**Small molecules detected by GC-MS in Microchloropsis gaditana cells after 6 h at very-low CO2**

Microchloropsis gaditana (formerly Nannochloropsis) is a marine, oil-rich microalga studied as a source of biofuels and of omega-3 fatty acids. Cells of strain NIES 2587 were grown in F/2 medium under light and bubbled with very-low CO2 (300 ppm) for 6 hours. Metabolites were extracted with methanol, ethanol and chloroform, converted to trimethylsilyl derivatives and identified by gas chromatography with tandem mass spectrometry. Under limiting CO2, Rubisco fixes more oxygen, and the resulting photorespiration produces glycolate.

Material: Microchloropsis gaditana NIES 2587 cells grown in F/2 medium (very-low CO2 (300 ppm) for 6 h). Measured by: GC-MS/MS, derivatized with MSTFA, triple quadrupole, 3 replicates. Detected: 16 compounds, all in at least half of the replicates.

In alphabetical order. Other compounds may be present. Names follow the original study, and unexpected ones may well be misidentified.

- Acetic acid
- Alanine
- EPA
- Glucose
- Glycerol
- Glycine
- Glycolic acid
- Heptadecanoic acid
- Lactic acid
- Oxalic acid
- Palmitic acid
- Phosphoric acid
- Phytol
- Proline
- Stearic acid
- Succinic acid

The detected compounds span central carbon metabolism (glucose, lactate, succinate), amino acids (alanine, glycine, proline) and lipid-derived molecules such as palmitic, stearic and eicosapentaenoic acid (EPA), which is characteristic of this alga. Phytol, the side chain of chlorophyll, is also present, as is glycolic acid, the photorespiratory by-product. The list records detection only and is not ordered by amount.